PPK2 domain-containing protein (Amuc_0478) in Akkermansia muciniphila

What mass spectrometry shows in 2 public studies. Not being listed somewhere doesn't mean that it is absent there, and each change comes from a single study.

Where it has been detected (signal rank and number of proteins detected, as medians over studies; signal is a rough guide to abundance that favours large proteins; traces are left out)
feces (Mus musculus with Bacteroides caecimuris with Akkermansia muciniphila): no. 2100 of 3900 (1 study)

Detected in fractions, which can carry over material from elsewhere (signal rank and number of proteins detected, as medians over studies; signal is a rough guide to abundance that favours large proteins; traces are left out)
cultured cells, extracellular vesicles: no. 290 of 1200 (1 study)

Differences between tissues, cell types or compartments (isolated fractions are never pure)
secreted fractions of Akkermansia muciniphila culture medium; extracellular vesicles vs EV-free supernatant: 38x higher (n=3)